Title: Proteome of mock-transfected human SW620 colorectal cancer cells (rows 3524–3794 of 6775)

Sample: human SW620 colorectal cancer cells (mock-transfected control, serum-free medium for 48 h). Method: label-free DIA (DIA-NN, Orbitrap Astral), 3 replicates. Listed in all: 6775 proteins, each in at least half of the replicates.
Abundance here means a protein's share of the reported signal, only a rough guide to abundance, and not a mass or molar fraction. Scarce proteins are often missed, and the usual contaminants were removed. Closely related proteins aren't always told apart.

rank	gene name	description	share (ppm)	detected in
3524	ZNF525	Zinc finger protein 525	29	3/3
3525	RHOF	Rho-related GTP-binding protein RhoF	29	3/3
3526	DHX29	ATP-dependent RNA helicase DHX29	29	3/3
3527	MED24	Mediator of RNA polymerase II transcription subunit 24	29	3/3
3528	PSEN1	Presenilin-1	29	3/3
3529	CERS6	Ceramide synthase 6	29	3/3
3530	C5orf22	UPF0489 protein C5orf22	29	3/3
3531	TMEM209	Transmembrane protein 209	29	3/3
3532	POLR3F	DNA-directed RNA polymerase III subunit RPC6	29	3/3
3533	ARAP1	Arf-GAP with Rho-GAP domain, ANK repeat and PH domain-containing protein 1	29	3/3
3534	CDS2	Phosphatidate cytidylyltransferase 2	29	3/3
3535	CEMIP2	Cell surface hyaluronidase CEMIP2	29	3/3
3536	PWP1	Periodic tryptophan protein 1 homolog	29	3/3
3537	COG3	Conserved oligomeric Golgi complex subunit 3	29	3/3
3538	SMAD3	Mothers against decapentaplegic homolog 3	29	3/3
3539	TTF1	Transcription termination factor 1	29	3/3
3540	PDP1	[Pyruvate dehydrogenase [acetyl-transferring]]-phosphatase 1, mitochondrial	29	3/3
3541	POGLUT2	Protein O-glucosyltransferase 2	28	3/3
3542	ANAPC5	Anaphase-promoting complex subunit 5	28	3/3
3543	ITSN2	Intersectin-2	28	3/3
3544	SRBD1	S1 RNA-binding domain-containing protein 1	28	3/3
3545	RPGRIP1L	Protein fantom	28	3/3
3546	ZNHIT2	Zinc finger HIT domain-containing protein 2	28	3/3
3547	BID	BH3-interacting domain death agonist	28	3/3
3548	MIEF1	Mitochondrial dynamics protein MIEF1	28	3/3
3549	MAEA	E3 ubiquitin-protein transferase MAEA	28	3/3
3550	SPAG5	Sperm-associated antigen 5	28	3/3
3551	MTIF2	Translation initiation factor IF-2, mitochondrial	28	3/3
3552	VAMP7	Vesicle-associated membrane protein 7	28	3/3
3553	RAB23	Ras-related protein Rab-23	28	3/3
3554	CLCN7	H(+)/Cl(-) exchange transporter 7	28	3/3
3555	NRF1	Nuclear respiratory factor 1	28	3/3
3556	DPH6	Diphthine--ammonia ligase	28	3/3
3557	DEPDC7	DEP domain-containing protein 7	28	3/3
3558	MIA3	Transport and Golgi organization protein 1 homolog	28	3/3
3559	EPDR1	Mammalian ependymin-related protein 1	28	3/3
3560	TAF9	Transcription initiation factor TFIID subunit 9	28	3/3
3561	LSR	Lipolysis-stimulated lipoprotein receptor	28	3/3
3562	C2orf49	Ashwin	28	3/3
3563	TDP2	Tyrosyl-DNA phosphodiesterase 2	28	3/3
3564	BLOC1S1	Biogenesis of lysosome-related organelles complex 1 subunit 1	28	3/3
3565	VPS45	Vacuolar protein sorting-associated protein 45	28	3/3
3566	MTRR	Methionine synthase reductase	28	3/3
3567	METTL2B/METTL2A	tRNA N(3)-cytidine methyltransferase METTL2B	28	3/3
3568	MAPK3	Mitogen-activated protein kinase 3	28	3/3
3569	PTGFRN	Prostaglandin F2 receptor negative regulator	28	3/3
3570	GHDC	GH3 domain-containing protein	28	3/3
3571	CENPB	Major centromere autoantigen B	28	3/3
3572	KCTD3	BTB/POZ domain-containing protein KCTD3	28	3/3
3573	FNBP4	Formin-binding protein 4	28	3/3
3574	PPP1R18	Phostensin	28	3/3
3575	KCTD14	BTB/POZ domain-containing protein KCTD14	28	3/3
3576	SEC14L4	SEC14-like protein 4	28	3/3
3577	BTAF1	TATA-binding protein-associated factor 172	28	3/3
3578	IREB2	Iron-responsive element-binding protein 2	28	3/3
3579	DNTTIP1	Deoxynucleotidyltransferase terminal-interacting protein 1	28	3/3
3580	TRAPPC6B	Trafficking protein particle complex subunit 6B	28	3/3
3581	CDC20	Cell division cycle protein 20 homolog	28	3/3
3582	TRA2A	Transformer-2 protein homolog alpha	28	3/3
3583	ZNF579	Zinc finger protein 579	28	3/3
3584	UAP1	UDP-N-acetylhexosamine pyrophosphorylase	28	3/3
3585	GCLM	Glutamate--cysteine ligase regulatory subunit	28	3/3
3586	MRPS21	Small ribosomal subunit protein bS21m	28	3/3
3587	MORC2	ATPase MORC2	28	3/3
3588	KCTD9	BTB/POZ domain-containing protein KCTD9	28	3/3
3589	OSBPL9	Oxysterol-binding protein-related protein 9	28	3/3
3590	FIGNL1	Fidgetin-like protein 1	28	3/3
3591	ALDH1A3	Retinaldehyde dehydrogenase 3	28	3/3
3592	ERGIC2	Endoplasmic reticulum-Golgi intermediate compartment protein 2	28	3/3
3593	NOL6	Nucleolar protein 6	28	3/3
3594	STARD7	StAR-related lipid transfer protein 7, mitochondrial	28	3/3
3595	TRAF5	TNF receptor-associated factor 5	28	3/3
3596	PDK1	[Pyruvate dehydrogenase (acetyl-transferring)] kinase isozyme 1, mitochondrial	28	3/3
3597	TAB1	TGF-beta-activated kinase 1 and MAP3K7-binding protein 1	28	3/3
3598	FMNL1	Formin-like protein 1	28	3/3
3599	STEEP1	STING ER exit protein	28	3/3
3600	MTMR2	Phosphatidylinositol-3,5-bisphosphate 3-phosphatase MTMR2	28	3/3
3601	PRORP	Mitochondrial ribonuclease P catalytic subunit	28	3/3
3602	LRCH3	DISP complex protein LRCH3	28	3/3
3603	TYW1	S-adenosyl-L-methionine-dependent tRNA 4-demethylwyosine synthase TYW1	28	3/3
3604	IFRD2	Interferon-related developmental regulator 2	28	3/3
3605	ABHD16A	Phosphatidylserine lipase ABHD16A	28	3/3
3606	CCDC91	Coiled-coil domain-containing protein 91	28	3/3
3607	MIOS	GATOR2 complex protein MIOS	28	3/3
3608	TSEN54	tRNA-splicing endonuclease subunit Sen54	28	3/3
3609	RDH10	Retinol dehydrogenase 10	27	3/3
3610	RAB22A	Ras-related protein Rab-22A	27	3/3
3611	WRN	Bifunctional 3'-5' exonuclease/ATP-dependent helicase WRN	27	3/3
3612	RRAGC	Ras-related GTP-binding protein C	27	3/3
3613	GYS1	Glycogen [starch] synthase, muscle	27	3/3
3614	MINPP1	Multiple inositol polyphosphate phosphatase 1	27	3/3
3615	RAD51AP1	RAD51-associated protein 1	27	3/3
3616	NRBF2	Nuclear receptor-binding factor 2	27	3/3
3617	INTS9	Integrator complex subunit 9	27	3/3
3618	CCNK	Cyclin-K	27	3/3
3619	NAA30	N-alpha-acetyltransferase 30	27	3/3
3620	MRPS31	Small ribosomal subunit protein mS31	27	3/3
3621	COQ7	NADPH-dependent 3-demethoxyubiquinone 3-hydroxylase, mitochondrial	27	3/3
3622	ANK3	Ankyrin-3	27	3/3
3623	TRIP10	Cdc42-interacting protein 4	27	3/3
3624	UBTD1	Ubiquitin domain-containing protein 1	27	3/3
3625	RRN3	RNA polymerase I-specific transcription initiation factor RRN3	27	3/3
3626	LYPLA2	Acyl-protein thioesterase 2	27	3/3
3627	MKRN2	E3 ubiquitin-protein ligase makorin-2	27	3/3
3628	NBAS	NBAS subunit of NRZ tethering complex	27	3/3
3629	NSRP1	Nuclear speckle splicing regulatory protein 1	27	3/3
3630	ACYP2	Acylphosphatase-2	27	3/3
3631	GATD1	Glutamine amidotransferase-like class 1 domain-containing protein 1	27	3/3
3632	DHX8	ATP-dependent RNA helicase DHX8	27	3/3
3633	SPAST	Spastin	27	3/3
3634	UBR7	Putative E3 ubiquitin-protein ligase UBR7	27	3/3
3635	REXO4	RNA exonuclease 4	27	3/3
3636	CDCA5	Sororin	27	3/3
3637	EXOSC1	Exosome complex component CSL4	27	3/3
3638	PHKA1	Phosphorylase b kinase regulatory subunit alpha, skeletal muscle isoform	27	3/3
3639	NUDT1	Oxidized purine nucleoside triphosphate hydrolase	27	3/3
3640	NSL1	Kinetochore-associated protein NSL1 homolog	27	3/3
3641	SHMT1	Serine hydroxymethyltransferase, cytosolic	27	3/3
3642	PLPP2	Phospholipid phosphatase 2	27	3/3
3643	SH3BGRL	Adapter SH3BGRL	27	3/3
3644	ESD	S-formylglutathione hydrolase	27	3/3
3645	MTA1	Metastasis-associated protein MTA1	27	3/3
3646	TRRAP	Transformation/transcription domain-associated protein	27	3/3
3647	VWA8	von Willebrand factor A domain-containing protein 8	27	3/3
3648	ETNK1	Ethanolamine kinase 1	27	3/3
3649	GALK2	N-acetylgalactosamine kinase	27	3/3
3650	ELP4	Elongator complex protein 4	27	3/3
3651	NMRAL1	NmrA-like family domain-containing protein 1	27	3/3
3652	ALG2	Alpha-1,3/1,6-mannosyltransferase ALG2	27	3/3
3653	BAZ1A	Bromodomain adjacent to zinc finger domain protein 1A	27	3/3
3654	YES1	Tyrosine-protein kinase Yes	27	3/3
3655	NGLY1	Peptide-N(4)-(N-acetyl-beta-glucosaminyl)asparagine amidase	27	3/3
3656	RUSF1	RUS family member 1	27	3/3
3657	FGD3	FYVE, RhoGEF and PH domain-containing protein 3	27	3/3
3658	RABEPK	Rab9 effector protein with kelch motifs	27	3/3
3659	CCDC22	Coiled-coil domain-containing protein 22	27	3/3
3660	TNIK	TRAF2 and NCK-interacting protein kinase	27	3/3
3661	PEG10	Retrotransposon-derived protein PEG10	27	3/3
3662	BCL9L	B-cell CLL/lymphoma 9-like protein	27	3/3
3663	B3GAT3	Galactosylgalactosylxylosylprotein 3-beta-glucuronosyltransferase 3	27	3/3
3664	STAT3	Signal transducer and activator of transcription 3	27	3/3
3665	UGT8	2-hydroxyacylsphingosine 1-beta-galactosyltransferase	27	3/3
3666	ARHGAP12	Rho GTPase-activating protein 12	27	3/3
3667	PCM1	Pericentriolar material 1 protein	27	3/3
3668	GPS2	G protein pathway suppressor 2	27	3/3
3669	HERC2	E3 ubiquitin-protein ligase HERC2	27	3/3
3670	ELOVL5	Very long chain fatty acid elongase 5	27	3/3
3671	ARID3B	AT-rich interactive domain-containing protein 3B	27	3/3
3672	ANKRD16	Ankyrin repeat domain-containing protein 16	27	3/3
3673	RILPL1	RILP-like protein 1	27	3/3
3674	MRPL40	Large ribosomal subunit protein mL40	27	3/3
3675	EDEM3	ER degradation-enhancing alpha-mannosidase-like protein 3	27	3/3
3676	KIF14	Kinesin-like protein KIF14	27	3/3
3677	FOCAD	Focadhesin	27	3/3
3678	SLC4A7	Sodium bicarbonate cotransporter 3	27	3/3
3679	RBMS1	RNA-binding motif, single-stranded-interacting protein 1	27	3/3
3680	TMEM223	Transmembrane protein 223	27	3/3
3681	ATXN3	Ataxin-3	27	3/3
3682	INTS7	Integrator complex subunit 7	27	3/3
3683	EXOSC3	Exosome complex component RRP40	26	3/3
3684	LETMD1	LETM1 domain-containing protein 1	26	3/3
3685	PHF8	Histone lysine demethylase PHF8	26	3/3
3686	C8orf82	UPF0598 protein C8orf82	26	3/3
3687	ZC3HC1	Zinc finger C3HC-type protein 1	26	3/3
3688	SPINT1	Kunitz-type protease inhibitor 1	26	3/3
3689	ARL5B	ADP-ribosylation factor-like protein 5B	26	3/3
3690	DFFB	DNA fragmentation factor subunit beta	26	3/3
3691	ZMYM3	Zinc finger MYM-type protein 3	26	3/3
3692	KATNA1	Katanin p60 ATPase-containing subunit A1	26	3/3
3693	MRFAP1	MORF4 family-associated protein 1	26	3/3
3694	RWDD4	RWD domain-containing protein 4	26	3/3
3695	BUD13	BUD13 homolog	26	3/3
3696	DTD1	D-aminoacyl-tRNA deacylase 1	26	3/3
3697	ECSIT	Evolutionarily conserved signaling intermediate in Toll pathway, mitochondrial	26	3/3
3698	MCCC1	Methylcrotonoyl-CoA carboxylase subunit alpha, mitochondrial	26	3/3
3699	AFG2A	ATPase family gene 2 protein homolog A	26	3/3
3700	BAG1	BAG family molecular chaperone regulator 1	26	3/3
3701	MRPS14	Small ribosomal subunit protein uS14m	26	3/3
3702	ZYX	Zyxin	26	3/3
3703	CNPY3	Protein canopy homolog 3	26	3/3
3704	UXT	Protein UXT	26	3/3
3705	SNRNP27	U4/U6.U5 small nuclear ribonucleoprotein 27 kDa protein	26	3/3
3706	PLEK2	Pleckstrin-2	26	3/3
3707	PNPLA6	Patatin-like phospholipase domain-containing protein 6	26	3/3
3708	DCAF16	DDB1- and CUL4-associated factor 16	26	3/3
3709	SLC35A1	CMP-sialic acid transporter	26	3/3
3710	NELFE	Negative elongation factor E	26	3/3
3711	PLCB3	1-phosphatidylinositol 4,5-bisphosphate phosphodiesterase beta-3	26	3/3
3712	SMAP1	Stromal membrane-associated protein 1	26	3/3
3713	HMGN5	High mobility group nucleosome-binding domain-containing protein 5	26	3/3
3714	ITM2C	Integral membrane protein 2C	26	3/3
3715	MRPL20	Large ribosomal subunit protein bL20m	26	3/3
3716	VIPAS39	Spermatogenesis-defective protein 39 homolog	26	3/3
3717	KIN	DNA/RNA-binding protein KIN17	26	3/3
3718	SPATS2	Spermatogenesis-associated serine-rich protein 2	26	3/3
3719	TRABD	TraB domain-containing protein	26	3/3
3720	CA8	Carbonic anhydrase-related protein	26	3/3
3721	HIKESHI	Protein Hikeshi	26	3/3
3722	CIAO2A	Cytosolic iron-sulfur assembly component 2A	26	3/3
3723	TIPIN	TIMELESS-interacting protein	26	3/3
3724	STRN	Striatin	26	3/3
3725	POLR3C	DNA-directed RNA polymerase III subunit RPC3	26	3/3
3726	KDM3B	Lysine-specific demethylase 3B	26	3/3
3727	PXN	Paxillin	26	3/3
3728	MED23	Mediator of RNA polymerase II transcription subunit 23	26	3/3
3729	SMARCAD1	SWI/SNF-related matrix-associated actin-dependent regulator of chromatin subfamily A containing DEAD/H box 1	26	3/3
3730	DCAF13	DDB1- and CUL4-associated factor 13	26	3/3
3731	OSBPL2	Oxysterol-binding protein-related protein 2	26	3/3
3732	PI4KA	Phosphatidylinositol 4-kinase alpha	26	3/3
3733	CAMSAP1	Calmodulin-regulated spectrin-associated protein 1	26	3/3
3734	AKT1S1	Proline-rich AKT1 substrate 1	26	3/3
3735	SFXN4	Sideroflexin-4	26	3/3
3736	FAM114A2	Protein FAM114A2	26	3/3
3737	DLGAP4	Disks large-associated protein 4	26	3/3
3738	RB1	Retinoblastoma-associated protein	26	3/3
3739	HSCB	Iron-sulfur cluster co-chaperone protein HscB	26	3/3
3740	PALM2AKAP2	PALM2-AKAP2 fusion protein	26	3/3
3741	RPTOR	Regulatory-associated protein of mTOR	26	3/3
3742	GPR155	Lysosomal cholesterol signaling protein	26	3/3
3743	ABCC1	Multidrug resistance-associated protein 1	26	3/3
3744	PON2	Serum paraoxonase/arylesterase 2	26	3/3
3745	CD109	CD109 antigen	26	3/3
3746	TOR1A	Torsin-1A	26	3/3
3747	NTMT1	N-terminal Xaa-Pro-Lys N-methyltransferase 1	26	3/3
3748	NT5DC2	5'-nucleotidase domain-containing protein 2	26	3/3
3749	NGDN	Neuroguidin	26	3/3
3750	TBCE	Tubulin-specific chaperone E	26	3/3
3751	PEA15	Astrocytic phosphoprotein PEA-15	26	3/3
3752	TLK1	Serine/threonine-protein kinase tousled-like 1	26	3/3
3753	TICRR	Treslin	26	2/3
3754	ZNF830	Zinc finger protein 830	26	3/3
3755	ALKBH5	RNA demethylase ALKBH5	26	3/3
3756	SURF2	Surfeit locus protein 2	26	3/3
3757	TWNK	Twinkle mtDNA helicase	26	3/3
3758	FAIM	Fas apoptotic inhibitory molecule 1	25	3/3
3759	UROD	Uroporphyrinogen decarboxylase	25	3/3
3760	FTSJ1	tRNA (cytidine(32)/guanosine(34)-2'-O)-methyltransferase	25	3/3
3761	PAK4	Serine/threonine-protein kinase PAK 4	25	3/3
3762	SORL1	Sortilin-related receptor	25	3/3
3763	POLG	DNA polymerase subunit gamma-1	25	3/3
3764	HGH1	Protein HGH1 homolog	25	3/3
3765	COG2	Conserved oligomeric Golgi complex subunit 2	25	3/3
3766	ZZEF1	Zinc finger ZZ-type and EF-hand domain-containing protein 1	25	3/3
3767	VEZF1	Vascular endothelial zinc finger 1	25	3/3
3768	ATP6V0A1	V-type proton ATPase 116 kDa subunit a 1	25	3/3
3769	HECTD3	E3 ubiquitin-protein ligase HECTD3	25	3/3
3770	MAPK4	Mitogen-activated protein kinase 4	25	3/3
3771	HDHD3	Haloacid dehalogenase-like hydrolase domain-containing protein 3	25	3/3
3772	MYO10	Unconventional myosin-X	25	3/3
3773	ITGA3	Integrin alpha-3	25	3/3
3774	WDR81	WD repeat-containing protein 81	25	3/3
3775	LSM12	Protein LSM12	25	3/3
3776	GEMIN6	Gem-associated protein 6	25	3/3
3777	YBEY	Endoribonuclease YbeY	25	3/3
3778	METTL17	Ribosome assembly protein METTL17, mitochondrial	25	3/3
3779	CHML	Rab proteins geranylgeranyltransferase component A 2	25	3/3
3780	COPS8	COP9 signalosome complex subunit 8	25	3/3
3781	GCC2	GRIP and coiled-coil domain-containing protein 2	25	3/3
3782	MSRA	Mitochondrial peptide methionine sulfoxide reductase	25	3/3
3783	SCYL2	SCY1-like protein 2	25	3/3
3784	USF1	Upstream stimulatory factor 1	25	3/3
3785	DDHD1	Phospholipase DDHD1	25	3/3
3786	OS9	Protein OS-9	25	3/3
3787	ZGPAT	Zinc finger CCCH-type with G patch domain-containing protein	25	3/3
3788	RNF25	E3 ubiquitin-protein ligase RNF25	25	3/3
3789	RANBP10	Ran-binding protein 10	25	3/3
3790	SCAF1	Splicing factor, arginine/serine-rich 19	25	3/3
3791	BIRC6	Dual E2 ubiquitin-conjugating enzyme/E3 ubiquitin-protein ligase BIRC6	25	3/3
3792	DCP1B	mRNA-decapping enzyme 1B	25	3/3
3793	KPNA3	Importin subunit alpha-4	25	3/3
3794	SMYD2	N-lysine methyltransferase SMYD2	25	3/3